**Mus musculus Mtus1 – Microtubule-associated tumor suppressor 1 homolog**

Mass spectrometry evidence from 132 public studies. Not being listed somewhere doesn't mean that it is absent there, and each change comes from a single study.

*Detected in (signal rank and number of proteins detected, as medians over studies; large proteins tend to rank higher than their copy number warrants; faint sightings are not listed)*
• colon epithelial cells: rank 760 of 6800 (3 studies, 730 to 2900)
• mini-oocytes: rank 870 of 6000 (1 study)
• 1-cell embryo: rank 670 of 2500 (1 study)
• full-grown oocytes: rank 840 of 3200 (2 studies, 720 to 950)
• late 1-cell embryo: rank 1200 of 5200 (2 studies, 1100 to 1200)
• hepatocytes: rank 1400 of 6600 (3 studies, 1200 to 4600)
• late 2-cell embryo: rank 1300 of 5200 (2 studies, 1100 to 1500)
• colon epithelium (Mus musculus with Citrobacter rodentium): rank 1500 of 6300 (1 study)
• MII oocytes: rank 1500 of 5200 (3 studies, 910 to 1600)
• 2-cell embryo: rank 1000 of 2200 (1 study)
• oocytes: rank 1400 of 3600 (5 studies, 730 to 4100)
• 4-cell embryo: rank 1500 of 3600 (2 studies, 1100 to 1900)
• nucleus accumbens: rank 1300 of 1900 (1 study)
• gonadal adipose tissue: rank 2600 of 6400 (1 study)
• liver: rank 2400 of 5400 (54 studies, middle half 1500 to 2900)
• brown adipose tissue: rank 2500 of 5600 (6 studies, 2300 to 2800)
• heart: rank 2400 of 4700 (13 studies, middle half 2200 to 2800)
• adipose tissue: rank 2900 of 6500 (1 study)
• cardiomyocytes: rank 2700 of 5800 (2 studies, 2000 to 3500)
• primary hepatocytes: rank 2600 of 4900 (2 studies, 2100 to 3100)
• intestine: rank 3300 of 7800 (2 studies, 2500 to 4000)
• heart left ventricle: rank 2200 of 3500 (2 studies, 1900 to 2500)
• blastocyst: rank 2700 of 5100 (2 studies, 2000 to 3400)
• cortical GFP-negative cells: rank 2600 of 4700 (1 study)
• kidney: rank 3300 of 7300 (6 studies, 1800 to 5000)
• right ventricle: rank 2700 of 4900 (2 studies, 2600 to 2800)
• left ventricle: rank 2800 of 4900 (3 studies, 2500 to 2900)
• left atrium: rank 3000 of 5500 (1 study)
• intestinal crypts: rank 2600 of 4100 (1 study)
• right atrium: rank 3100 of 5500 (1 study)
• MH22a cells: rank 3400 of 6300 (1 study)
• colon (Mus musculus with Citrobacter rodentium): rank 3000 of 4700 (1 study)
• epididymal white adipose tissue: rank 3300 of 5500 (4 studies, 2600 to 4200)
• subcutaneous white adipose tissue: rank 3900 of 7100 (2 studies, 2900 to 5000)
• pancreas: rank 4000 of 7400 (2 studies, 3800 to 4200)
• subcutaneous adipose tissue: rank 4500 of 8700 (1 study)
• small intestine: rank 3800 of 6000 (2 studies, 3100 to 4400)
• embryonic fibroblasts: rank 4300 of 7700 (3 studies, 4200 to 6200)
• large intestine: rank 4200 of 7300 (1 study)
• distal colon: rank 3800 of 6000 (1 study)
• visceral adipose tissue: rank 4600 of 8700 (1 study)
• stomach: rank 4500 of 7700 (2 studies, 3900 to 5100)
• colon: rank 4800 of 8800 (3 studies, 4600 to 5000)
• proximal colon: rank 4100 of 5900 (1 study)
• blood progenitor cells: rank 4800 of 8300 (1 study)
• ileum: rank 4200 of 6100 (1 study)
• gonadal white adipocytes: rank 4700 of 7600 (1 study)
• glomeruli: rank 5400 of 9700 (1 study)
• kidney tubules: rank 4600 of 6600 (1 study)
• microglia: rank 5200 of 7800 (2 studies, 3800 to 6700)
• hepatoma cells: rank 5700 of 8600 (1 study)

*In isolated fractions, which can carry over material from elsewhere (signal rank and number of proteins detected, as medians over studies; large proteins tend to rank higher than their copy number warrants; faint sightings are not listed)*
• liver, post-nuclear supernatant: rank 500 of 3800 (1 study)
• brown adipose tissue, mitochondria: rank 1300 of 4300 (1 study)
• liver, cytoplasm: rank 1900 of 6600 (1 study)

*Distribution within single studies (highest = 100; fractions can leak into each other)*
• liver 100, kidney 43, brain 24
• late 1-cell embryo 100, late 2-cell embryo 78, MII oocytes 75, 4-cell embryo 55, down to blastocyst 27
• liver 100, kidney 55, brain 26
• gonadal adipose tissue 100, subcutaneous white adipose tissue 85, liver 76, small intestine 64, down to brain 27

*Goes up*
• 50 nM rapamycin (40 h) vs DMSO in control cells [mouse EPP2 pancreatic cancer cells with doxycycline-induced Cas9]: 1.6-fold (n=5)
• 50 nM rapamycin (40 h) vs DMSO in Ctu1 knockout cells [mouse EPP2 pancreatic cancer cells with doxycycline-induced Cas9]: 1.6-fold (n=5)
• high-fat diet-induced obesity vs chow-fed control [inguinal white adipose tissue of adult male C57BL/6J mice]: 2.2-fold (n=5)
• C26 tumour-bearing cachexia vs PBS control, both vehicle-treated [liver of adult male CD2F1 mice]: 1.7-fold (n=4)
• LPS (100 ng/ml, 24 h) vs untrained [macrophages differentiated in culture from mouse Hoxb8 progenitors with M-CSF]: 4.3-fold (n=4)
• poly(I:C) (10 µg/ml, 24 h) vs untrained [macrophages differentiated in culture from mouse Hoxb8 progenitors with M-CSF]: 4.9-fold (n=4)
• postnatal day 5 vs day 2 [oocytes isolated from mouse ovaries]: 7.9-fold (n=6)
• PKC-alpha knockout vs wild type, both treated with PMA [retinas of adult mice treated ex vivo with phorbol ester (PMA)]: 26-fold (n=4)
• cold (5 °C) vs thermoneutral (30 °C), 3 weeks [subcutaneous white adipose tissue of male C57BL/6J mice]: 2.4-fold (n=5)

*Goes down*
• blastocyst vs full-grown oocyte [blastocysts from C57BL/6J female x PWK/PhJ male mice, cultured in vitro from 8-cell embryos vs full-grown oocytes of C57BL/6J female mice]: 3.8-fold (n=2)
• Compound 27 Elovl1 inhibitor (5 days) vs vehicle [cytoplasmic fraction of bone marrow cells from INR leukemic mice co-cultured with bone marrow endothelial cells]: 2.2-fold (n=3)
• Compound 27 Elovl1 inhibitor (7 days) vs vehicle [membrane fraction of bone marrow cells from INR leukemic mice co-cultured with bone marrow endothelial cells]: quantified only in 7 d vehicle (n=3)
• cycloheximide (12 h) vs untreated (12 h) [cultured early preimplantation embryos of mice]: 1.8-fold (n=2)
• medium from Atg7 knockout adipocytes vs medium from wild type adipocytes, both on high-fat diet [medium conditioned for 24 h by gonadal white adipose tissue adipocytes from high-fat-diet-fed mice]: 1.6-fold (n=4)
• Ssbp1 knockout vs control [ultrapure mitochondria isolated from hearts of 17-week-old mice]: 1.5-fold (n=5)
• heterozygous Chchd10 mutant knock-in vs wild type [heart tissue of mice]: 1.5-fold (n=4)
• cardiomyocyte Rhot1/2 knockout vs control, at 1 day of age [left ventricular heart tissue of mice with cardiomyocyte-selective Rhot1/2 deletion or controls]: 1.3-fold (n=6)
• cardiomyocyte Rhot1/2 knockout vs control, at 4 weeks of age [left ventricular heart tissue of mice with cardiomyocyte-selective Rhot1/2 deletion or controls]: 2.4-fold (n=6)
• 6-AN/Cys@ZIF-8 (24 h) vs untreated [mouse Hepa1-6 hepatoma cells]: 2.2-fold (n=4)
• Lrrc58 siRNA A vs scramble siRNA [primary hepatocytes isolated from mouse liver, cultured]: 1.3-fold (n=5)
• cerulein-induced acute pancreatitis vs sham [pancreas of mice]: 1.6-fold (n=6)
• 24 h 2D culture of primary hepatocytes vs whole liver [primary hepatocytes isolated from liver of adult male C57BL/6NTac mice and 2D-cultured vs liver of adult male C57BL/6NTac mice]: 2.4-fold (n=8)
• Pkp2 conditional knockout vs control [right ventricle of mice]: 1.4-fold (n=5)

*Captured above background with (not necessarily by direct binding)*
• Advillin-Cre TurboID vs Cre-negative control, both given biotin water [streptavidin pull-downs from L3-L5 dorsal root ganglia of adult mice fed biotin water]: quantified only in TurboID neurons (n=8)
• GST-Zfp697 pull-down vs GST alone [GST pull-downs from nuclear extracts of livers of adult male C57BL/6N mice]: quantified only in GST-Zfp697 (n=3)

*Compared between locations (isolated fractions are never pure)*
• kidney vs brain [Mus musculus]: 1.7-fold higher (n=2)
• kidney vs brain [Mus musculus]: 2.1-fold higher (n=2)
• kidney vs liver, ZT4 [Mus musculus nuclear extract]: 2.6-fold lower (n=3)
• kidney vs liver, ZT7 [Mus musculus nuclear extract]: 2.2-fold lower (n=3)
• kidney vs liver, ZT10 [Mus musculus nuclear extract]: 3.5-fold lower (n=3)
• liver vs brain [Mus musculus]: 4.1-fold higher (n=2)
• liver vs brain [Mus musculus]: 3.9-fold higher (n=2)
• lung vs liver [Mus musculus membranes]: 45-fold lower (n=3)
• lung vs liver, ZT7 [Mus musculus nuclear extract]: 1.7-fold lower (n=3)
• lung vs liver, ZT10 [Mus musculus nuclear extract]: 2.3-fold lower (n=3)

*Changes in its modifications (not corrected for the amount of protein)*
• S1023 phosphorylation (Q5HZI1): dexamethasone vs untreated, both insulin-stimulated [mouse 3T3-L1 adipocytes differentiated in culture]: 2.4-fold lower (n=4)
• S1023 phosphorylation (Q5HZI1): dexamethasone vs untreated, both unstimulated [mouse 3T3-L1 adipocytes differentiated in culture]: 2.5-fold lower (n=4)
• S1143 phosphorylation (Q5HZI1): HBSS starvation (1 h) vs fed DMEM, in ULK1-re-expressing cells [ULK1/ULK2 double knockout mouse embryonic fibroblasts]: 1.7-fold lower (n=5)
• S1143 phosphorylation (Q5HZI1): enalapril and metoprolol vs saline, in sham-operated mice [left ventricle tissue of adult mice]: 2.5-fold lower (n=6)
• S1164 phosphorylation (Q5HZI1): HBSS starvation (1 h) vs fed DMEM, in ULK1-re-expressing cells [ULK1/ULK2 double knockout mouse embryonic fibroblasts]: 1.9-fold lower (n=5)
• S1181 phosphorylation (Q5HZI1): insulin (100 nM, 10 min) vs no insulin, in control cells [mouse 3T3-L1 adipocytes differentiated in culture]: 2.7-fold higher (n=6)
• S1185 phosphorylation (Q5HZI1): HBSS starvation (1 h) vs fed DMEM, in ULK1-re-expressing cells [ULK1/ULK2 double knockout mouse embryonic fibroblasts]: 1.6-fold higher (n=5)
• S1195 phosphorylation (Q5HZI1): dexamethasone vs untreated, both insulin-stimulated [mouse 3T3-L1 adipocytes differentiated in culture]: 2.3-fold lower (n=4)
• S1204 phosphorylation (Q5HZI1): BCNU and auranofin (2 h) vs untreated, both stimulated with insulin [3T3-L1 adipocytes differentiated in culture from fibroblasts]: 1.7-fold lower (n=4)
• S1204 phosphorylation (Q5HZI1): insulin stimulation vs no insulin, both untreated [3T3-L1 adipocytes differentiated in culture from fibroblasts]: 1.8-fold higher (n=4)
• S1204 phosphorylation (Q5HZI1): 6 h of epiblast-like cell induction vs untreated [mouse embryonic stem cells (E14TG2a) differentiated towards epiblast-like cells]: 4.6-fold higher (n=4)
• S1204 phosphorylation (Q5HZI1): 24 h of epiblast-like cell induction vs untreated [mouse embryonic stem cells (E14TG2a) differentiated towards epiblast-like cells]: 4-fold higher (n=4)
• S1206 phosphorylation (Q5HZI1): hepatocyte Lkb1 knockout vs wild type, fasted [liver of adult male fasted mice with inducible hepatocyte-specific Lkb1 deletion or Cre-negative Lkb1 flox littermate controls]: 4.7-fold higher (n=4)
• S1208 phosphorylation (Q5HZI1): insulin stimulation vs no insulin, both untreated [3T3-L1 adipocytes differentiated in culture from fibroblasts]: 2.8-fold higher (n=4)
• S375 phosphorylation (Q5HZI1): dexamethasone vs untreated, both insulin-stimulated [mouse 3T3-L1 adipocytes differentiated in culture]: 2.6-fold lower (n=4)
• S621 phosphorylation (Q5HZI1): dexamethasone vs untreated, both unstimulated [mouse 3T3-L1 adipocytes differentiated in culture]: 3.4-fold higher (n=4)
• S751 phosphorylation (Q5HZI1): insulin (100 nM, 10 min) vs no insulin, in control cells [mouse 3T3-L1 adipocytes differentiated in culture]: 2.2-fold higher (n=6)
• S751 phosphorylation (Q5HZI1): insulin (100 nM, 10 min) vs no insulin, in MPQ-treated cells [mouse 3T3-L1 adipocytes differentiated in culture]: 2.3-fold higher (n=4)
• S751 phosphorylation (Q5HZI1): chronic insulin vs untreated, both insulin-stimulated [mouse 3T3-L1 adipocytes differentiated in culture]: 2.6-fold lower (n=4)
• S751 phosphorylation (Q5HZI1): dexamethasone vs untreated, both unstimulated [mouse 3T3-L1 adipocytes differentiated in culture]: 1.5-fold higher (n=4)